**Human nuclear-extract proteins captured by an unmodified A-allele AMANZI lncRNA bait versus a control RNA**

AMANZI is a long non-coding RNA encoded in the same topologically associated domain as IL1B and IL37. It restrains IL1B-driven inflammation by inducing IL37 transcription. Here an unmodified biotinylated AMANZI RNA fragment carrying the A allele of variant rs16944 was used to capture proteins from nuclear extract of cultured human cells. The captured proteins were compared with those bound by a matched sense-strand control RNA.

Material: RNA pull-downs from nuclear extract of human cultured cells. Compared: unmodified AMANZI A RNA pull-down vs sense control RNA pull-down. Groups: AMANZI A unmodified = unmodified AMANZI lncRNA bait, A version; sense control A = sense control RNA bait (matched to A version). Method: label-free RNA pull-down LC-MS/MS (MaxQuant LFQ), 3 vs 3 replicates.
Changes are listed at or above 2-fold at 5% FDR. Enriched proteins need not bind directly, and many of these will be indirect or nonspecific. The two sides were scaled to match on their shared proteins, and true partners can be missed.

Of 1527 proteins tested, 183 were enriched.

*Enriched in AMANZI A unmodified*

| gene name | accession | name | fold change | consistent replicates |
| --- | --- | --- | --- | --- |
| PTBP3 | O95758 | Polypyrimidine tract-binding protein 3 | 1200x | 3/3 |
| PTBP1 | P26599 | Polypyrimidine tract-binding protein 1 | 530x | 3/3 |
| LRPPRC | P42704 | Leucine-rich PPR motif-containing protein, mitochondrial | 270x | 3/3 |
| FUBP3 | Q96I24 | Far upstream element-binding protein 3 | 97x | 3/3 |
| SREK1 | Q8WXA9 | Splicing regulatory glutamine/lysine-rich protein 1 | 91x | 3/3 |
| MBNL1 | Q9NR56 | Muscleblind-like protein 1 | 84x | 3/3 |
| SLIRP | Q9GZT3 | SRA stem-loop-interacting RNA-binding protein, mitochondrial | 61x | 3/3 |
| B3KRJ9 | B3KRJ9 | Splicing regulatory glutamine/lysine-rich protein 1 | 39x | 3/3 |
| MATR3 | A8MXP9 | Matrin-3 | 32x | 3/3 |
| SRSF11 | Q05519 | Serine/arginine-rich splicing factor 11 | 32x | 3/3 |
| TIAL1 | Q01085 | Nucleolysin TIAR | 27x | 3/3 |
| KHSRP | Q92945 | Far upstream element-binding protein 2 | 26x | 3/3 |
| PUF60 | Q9UHX1 | Poly(U)-binding-splicing factor PUF60 | 23x | 3/3 |
| PDCD11 | Q14690 | Protein RRP5 homolog | 13x | 3/3 |
| STAU1 | O95793 | Double-stranded RNA-binding protein Staufen homolog 1 | 9.9x | 3/3 |
| SUGP2 | Q8IX01 | SURP and G-patch domain-containing protein 2 | 8.4x | 3/3 |
| ELAVL1 | Q15717 | ELAV-like protein 1 | 8.3x | 3/3 |
| PCBP1 | Q15365 | Poly(rC)-binding protein 1 | 7.5x | 3/3 |
| RPL22 | P35268 | Large ribosomal subunit protein eL22 | 6.8x | 3/3 |
| CPSF7 | Q8N684 | Cleavage and polyadenylation specificity factor subunit 7 | 6.5x | 3/3 |
| MRPL11 | Q9Y3B7 | Large ribosomal subunit protein uL11m | 6.1x | 3/3 |
| BRCA2 | P51587 | Breast cancer type 2 susceptibility protein | 6x | 3/3 |
| FHL2 | Q14192 | Four and a half LIM domains protein 2 | 5.9x | 3/3 |
| PCBP2 | F8VZX2 | Poly(rC) binding protein 2 | 5.7x | 3/3 |
| TRANK1 | O15050 | TPR and ankyrin repeat-containing protein 1 | 5.1x | 3/3 |
| CIRBP | Q14011 | Cold-inducible RNA-binding protein | 5.1x | 3/3 |
| H1-4 | P10412 | Histone H1.4 | 5x | 2/2 |
| REXO4 | Q9GZR2 | RNA exonuclease 4 | 4.9x | 3/3 |
| TUT7 | Q5VYS8 | Terminal uridylyltransferase 7 | 4.5x | 3/3 |
| KNL1 | Q8NG31 | Outer kinetochore KNL1 complex subunit KNL1 | 4.4x | 3/3 |
| MYEF2 | Q9P2K5 | Myelin expression factor 2 | 4.4x | 3/3 |
| IGF2BP2 | Q9Y6M1 | Insulin-like growth factor 2 mRNA-binding protein 2 | 4.4x | 3/3 |
| RBM39 | Q14498 | RNA-binding protein 39 | 4.2x | 3/3 |
| HMGA1 | P17096 | High mobility group protein HMG-I/HMG-Y | 3.8x | 3/3 |
| NFIX | K7EN08 | Nuclear factor 1 | 3.8x | 3/3 |
| METTL16 | Q86W50 | RNA N(6)-adenosine-methyltransferase METTL16 | 3.7x | 3/3 |
| NSUN5 | Q96P11 | 28S rRNA (cytosine-C(5))-methyltransferase | 3.7x | 3/3 |
| JUND | P17535 | Transcription factor JunD | 3.6x | 3/3 |
| TOE1 | Q96GM8 | Target of EGR1 protein 1 | 3.5x | 3/3 |
| RSL1D1 | O76021 | Ribosomal L1 domain-containing protein 1 | 3.5x | 3/3 |
| KIFC1 | Q9BW19 | Kinesin-like protein KIFC1 | 3.4x | 3/3 |
| TRMT6 | Q9UJA5 | tRNA (adenine(58)-N(1))-methyltransferase non-catalytic subunit TRM6 | 3.3x | 3/3 |
| EEIG2 | Q5T8I3 | EEIG family member 2 | 3.3x | 3/3 |
| RBFOX2 | O43251 | RNA binding protein fox-1 homolog 2 | 3.3x | 3/3 |
| NFIC | P08651 | Nuclear factor 1 C-type | 3.2x | 3/3 |
| PCCB | P05166 | Propionyl-CoA carboxylase beta chain, mitochondrial | 3.1x | 3/3 |
| SP2 | Q02086 | Transcription factor Sp2 | 3.1x | 2/2 |
| TIMM13 | Q9Y5L4 | Mitochondrial import inner membrane translocase subunit Tim13 | 3x | 3/3 |
| SREK1IP1 | Q8N9Q2 | Protein SREK1IP1 | 3x | 3/3 |
| SSB | P05455 | Lupus La protein | 3x | 3/3 |
| FOXP1 | Q9H334 | Forkhead box protein P1 | 2.9x | 3/3 |
| RBM28 | Q9NW13 | RNA-binding protein 28 | 2.9x | 3/3 |
| H1-3 | P16402 | Histone H1.3 | 2.9x | 3/3 |
| CCDC59 | Q9P031 | Thyroid transcription factor 1-associated protein 26 | 2.9x | 3/3 |
| ISG20L2 | Q9H9L3 | Interferon-stimulated 20 kDa exonuclease-like 2 | 2.9x | 3/3 |
| ZCCHC17 | Q9NP64 | Zinc finger CCHC domain-containing protein 17 | 2.8x | 3/3 |
| TAF8 | Q7Z7C8 | Transcription initiation factor TFIID subunit 8 | 2.8x | 3/3 |
| TAF4 | O00268 | Transcription initiation factor TFIID subunit 4 | 2.8x | 3/3 |
| H1-5 | P16401 | Histone H1.5 | 2.8x | 3/3 |
| PARK7 | Q99497 | Parkinson disease protein 7 | 2.8x | 3/3 |
| IARS1 | P41252 | Isoleucine--tRNA ligase, cytoplasmic | 2.7x | 3/3 |
| PCCA | P05165 | Propionyl-CoA carboxylase alpha chain, mitochondrial | 2.7x | 3/3 |
| PYHIN1 | Q6K0P9 | Pyrin and HIN domain-containing protein 1 | 2.7x | 3/3 |
| TAF1/TAF1L | P21675 | Transcription initiation factor TFIID subunit 1 | 2.7x | 3/3 |
| UTP14A | Q9BVJ6 | U3 small nucleolar RNA-associated protein 14 homolog A | 2.7x | 3/3 |
| PALB2 | Q86YC2 | Partner and localizer of BRCA2 | 2.7x | 3/3 |
| GPATCH8 | Q9UKJ3 | G patch domain-containing protein 8 | 2.7x | 3/3 |
| HNRNPM | P52272 | Heterogeneous nuclear ribonucleoprotein M | 2.7x | 3/3 |
| MCCC1 | Q96RQ3 | Methylcrotonoyl-CoA carboxylase subunit alpha, mitochondrial | 2.7x | 3/3 |
| CENPU | Q71F23 | Centromere protein U | 2.6x | 3/3 |
| TAF5 | Q15542 | Transcription initiation factor TFIID subunit 5 | 2.6x | 3/3 |
| ACACA | Q13085 | Acetyl-CoA carboxylase 1 | 2.6x | 3/3 |
| YY1AP1 | Q9H869 | YY1-associated protein 1 | 2.6x | 3/3 |
| RPL31 | P62899 | Large ribosomal subunit protein eL31 | 2.6x | 3/3 |
| CRAMP1 | Q96RY5 | Protein cramped-like | 2.5x | 3/3 |
| TOPBP1 | Q92547 | DNA topoisomerase 2-binding protein 1 | 2.5x | 3/3 |
| PC | P11498 | Pyruvate carboxylase, mitochondrial | 2.5x | 3/3 |
| DNAJC10 | Q8IXB1 | DnaJ homolog subfamily C member 10 | 2.5x | 3/3 |
| WASF2 | Q9Y6W5 | Actin-binding protein WASF2 | 2.5x | 3/3 |
| DDX24 | Q9GZR7 | ATP-dependent RNA helicase DDX24 | 2.5x | 3/3 |
| ATF2 | P15336 | Cyclic AMP-dependent transcription factor ATF-2 | 2.4x | 3/3 |
| SRBD1 | Q8N5C6 | S1 RNA-binding domain-containing protein 1 | 2.4x | 3/3 |
| SPOUT1 | Q5T280 | 28S rRNA (uridine-N(3))-methyltransferase | 2.4x | 3/3 |
| TP73 | O15350 | Tumor protein p73 | 2.4x | 3/3 |
| QSER1 | Q2KHR3 | Glutamine and serine-rich protein 1 | 2.4x | 3/3 |
| TAF6 | P49848 | Transcription initiation factor TFIID subunit 6 | 2.4x | 3/3 |
| RP9 | Q8TA86 | Retinitis pigmentosa 9 protein | 2.4x | 3/3 |
| VEZF1 | Q14119 | Vascular endothelial zinc finger 1 | 2.4x | 3/3 |
| HMGB1/HMGB1P1 | P09429 | High mobility group protein B1 | 2.4x | 3/3 |
| RBM3 | P98179 | RNA-binding protein 3 | 2.4x | 3/3 |
| RPLP2 | P05387 | Large ribosomal subunit protein P2 | 2.3x | 3/3 |
| DHX30 | Q7L2E3 | ATP-dependent RNA helicase DHX30 | 2.3x | 3/3 |
| RPS13 | P62277 | Small ribosomal subunit protein uS15 | 2.3x | 3/3 |
| SLC2A1 | P11166 | Solute carrier family 2, facilitated glucose transporter member 1 | 2.3x | 3/3 |
| TAF2 | Q6P1X5 | Transcription initiation factor TFIID subunit 2 | 2.3x | 3/3 |
| ARNT | P27540 | Aryl hydrocarbon receptor nuclear translocator | 2.3x | 3/3 |
| ACACB | O00763 | Acetyl-CoA carboxylase 2 | 2.3x | 3/3 |
| MCCC2 | Q9HCC0 | Methylcrotonoyl-CoA carboxylase beta chain, mitochondrial | 2.3x | 3/3 |
| DNMT1 | P26358 | DNA (cytosine-5)-methyltransferase 1 | 2.3x | 3/3 |
| NSUN4 | Q96CB9 | 5-cytosine rRNA methyltransferase NSUN4 | 2.2x | 3/3 |
| AHRR | A9YTQ3 | Aryl hydrocarbon receptor repressor | 2.2x | 3/3 |
| ERI1 | Q8IV48 | 3'-5' exoribonuclease 1 | 2.2x | 3/3 |
| HEATR3 | Q7Z4Q2 | HEAT repeat-containing protein 3 | 2.2x | 3/3 |
| TAF10 | Q12962 | Transcription initiation factor TFIID subunit 10 | 2.2x | 3/3 |
| TBRG1 | Q3YBR2 | Transforming growth factor beta regulator 1 | 2.2x | 3/3 |
| PML | P29590 | Protein PML | 2.2x | 3/3 |
| RPL29 | P47914 | Large ribosomal subunit protein eL29 | 2.2x | 3/3 |
| HP1BP3 | Q5SSJ5 | Heterochromatin protein 1-binding protein 3 | 2.1x | 3/3 |
| ZBTB5 | O15062 | Zinc finger and BTB domain-containing protein 5 | 2.1x | 3/3 |
| H1-0 | P07305 | Histone H1.0 | 2.1x | 3/3 |
| ATF7 | P17544 | Cyclic AMP-dependent transcription factor ATF-7 | 2.1x | 3/3 |
| CEBPA | P49715 | CCAAT/enhancer-binding protein alpha | 2.1x | 3/3 |
| RSBN1L | Q6PCB5 | Lysine-specific demethylase RSBN1L | 2.1x | 3/3 |
| DHX36 | Q9H2U1 | ATP-dependent DNA/RNA helicase DHX36 | 2.1x | 3/3 |
| DGKZ | Q13574 | Diacylglycerol kinase zeta | 2.1x | 3/3 |
| ZNF407 | Q9C0G0 | Zinc finger protein 407 | 2.1x | 3/3 |
| JARID2 | Q92833 | Protein Jumonji | 2.1x | 3/3 |
| INO80D | Q53TQ3 | INO80 complex subunit D | 2.1x | 3/3 |
| SFXN1 | Q9H9B4 | Sideroflexin-1 | 2x | 3/3 |
| CAPZA1 | P52907 | F-actin-capping protein subunit alpha-1 | 2x | 3/3 |
| SRP14 | P37108 | Signal recognition particle 14 kDa protein | 2x | 3/3 |
| TCF12 | Q99081 | Transcription factor 12 | 2x | 3/3 |
| BACC1 | Q8IXM2 | BPTF-associated chromatin complex component 1 | 2x | 3/3 |
| ZBTB34 | Q8NCN2 | Zinc finger and BTB domain-containing protein 34 | 2x | 3/3 |
| BMS1 | Q14692 | Ribosome biogenesis protein BMS1 homolog | 2x | 3/3 |

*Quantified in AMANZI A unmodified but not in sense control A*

| gene name | accession | protein name | replicates detected |
| --- | --- | --- | --- |
| B4E0X8 | B4E0X8 | Far upstream element-binding protein 1 | 3/3 |
| CELF1 | Q92879 | CUGBP Elav-like family member 1 | 3/3 |
| LRRC8C | Q8TDW0 | Volume-regulated anion channel subunit LRRC8C | 3/3 |
| HARS2 | P49590 | Histidine--tRNA ligase, mitochondrial | 3/3 |
| EPRS1 | P07814 | Bifunctional glutamate/proline--tRNA ligase | 3/3 |
| KARS1 | Q15046 | Lysine--tRNA ligase | 3/3 |
| PTBP2 | Q9UKA9 | Polypyrimidine tract-binding protein 2 | 3/3 |
| DARS1 | P14868 | Aspartate--tRNA ligase, cytoplasmic | 3/3 |
| RARS1 | P54136 | Arginine--tRNA ligase, cytoplasmic | 3/3 |
| GTPBP10 | A4D1E9 | GTP-binding protein 10 | 3/3 |
| B4DRS1 | B4DRS1 | Matrin-3 | 3/3 |
| AGO2 | Q9UKV8 | Protein argonaute-2 | 3/3 |
| LRRC8D | Q7L1W4 | Volume-regulated anion channel subunit LRRC8D | 3/3 |
| PATL1 | Q86TB9 | Protein PAT1 homolog 1 | 3/3 |
| MBNL3 | Q9NUK0 | Muscleblind-like protein 3 | 3/3 |
| PTRH1 | Q86Y79 | Peptidyl-tRNA hydrolase | 3/3 |
| LRRC8A | Q8IWT6 | Volume-regulated anion channel subunit LRRC8A | 3/3 |
| AIMP2 | Q13155 | Aminoacyl tRNA synthase complex-interacting multifunctional protein 2 | 3/3 |
| CYBA | P13498 | Cytochrome b-245 light chain | 3/3 |
| AIMP1 | Q12904 | Aminoacyl tRNA synthase complex-interacting multifunctional protein 1 | 3/3 |
| SLC4A1AP | Q9BWU0 | Kanadaptin | 3/3 |
| TIMM8B | Q9Y5J9 | Mitochondrial import inner membrane translocase subunit Tim8 B | 3/3 |
| S100A4 | P26447 | Protein S100-A4 | 3/3 |
| PTCD2 | Q8WV60 | Pentatricopeptide repeat-containing protein 2, mitochondrial | 3/3 |
| OBSL1 | O75147 | Obscurin-like protein 1 | 3/3 |
| MRPS17 | Q9Y2R5 | Small ribosomal subunit protein uS17m | 3/3 |
| DCAF13 | Q9NV06 | DDB1- and CUL4-associated factor 13 | 3/3 |
| SP110 | Q9HB58 | Sp110 nuclear body protein | 3/3 |
| RRP9 | O43818 | U3 small nucleolar RNA-interacting protein 2 | 3/3 |
| MGMT | P16455 | Methylated-DNA--protein-cysteine methyltransferase | 3/3 |
| MRPL48 | Q96GC5 | Large ribosomal subunit protein mL48 | 3/3 |
| HMGXB4 | Q9UGU5 | HMG domain-containing protein 4 | 3/3 |
| APEX1 | P27695 | DNA repair nuclease/redox regulator APEX1 | 3/3 |
| SATB2 | Q9UPW6 | DNA-binding protein SATB2 | 3/3 |
| TRIM26 | Q12899 | Tripartite motif-containing protein 26 | 3/3 |
| FCF1 | Q9Y324 | rRNA-processing protein FCF1 homolog | 3/3 |
| CREB1 | P16220 | Cyclic AMP-responsive element-binding protein 1 | 3/3 |
| NEIL1 | Q96FI4 | Endonuclease 8-like 1 | 3/3 |
| PPT1 | P50897 | Palmitoyl-protein thioesterase 1 | 3/3 |
| TSNARE1 | Q96NA8 | t-SNARE domain-containing protein 1 | 3/3 |
| MRPL37 | Q9BZE1 | Large ribosomal subunit protein mL37 | 3/3 |
| YY2 | O15391 | Transcription factor YY2 | 3/3 |
| MTCH2 | Q9Y6C9 | Mitochondrial carrier homolog 2 | 3/3 |
| EMILIN2 | Q9BXX0 | EMILIN-2 | 3/3 |
| WDFY4 | Q6ZS81 | WD repeat- and FYVE domain-containing protein 4 | 3/3 |
| CHCHD3 | Q9NX63 | MICOS complex subunit MIC19 | 3/3 |
| SLC27A3 | Q5K4L6 | Long-chain fatty acid transport protein 3 | 3/3 |
| NUF2 | Q9BZD4 | Kinetochore protein Nuf2 | 3/3 |
| MYPOP | Q86VE0 | Myb-related transcription factor, partner of profilin | 3/3 |
| TNFAIP2 | Q03169 | Tumor necrosis factor alpha-induced protein 2 | 3/3 |
| ECT2 | Q9H8V3 | Protein ECT2 | 3/3 |
| TAP2 | X5CMH5 | Antigen peptide transporter 2 | 3/3 |
| AUP1 | Q9Y679 | Lipid droplet-regulating VLDL assembly factor AUP1 | 3/3 |
| SLC35E1 | Q96K37 | Solute carrier family 35 member E1 | 3/3 |
| HDAC6 | Q9UBN7 | Protein deacetylase HDAC6 | 3/3 |
| MTERF1 | Q99551 | Transcription termination factor 1, mitochondrial | 3/3 |
| PTBP1 | K7EKX4 |  | 3/3 |
| MED10 | Q9BTT4 | Mediator of RNA polymerase II transcription subunit 10 | 3/3 |

Polypyrimidine tract-binding proteins PTBP3 and PTBP1 dominate the enriched set, followed by splicing and RNA-stability factors including FUBP3, SREK1, MBNL1, MATR3, TIAL1, KHSRP, PUF60 and ELAVL1. The TFIID subunits TAF5 and TAF8 are modestly enriched. The mitochondrial RNA-binding proteins LRPPRC and SLIRP also rank high, which points to some mitochondrial material in the nuclear extract.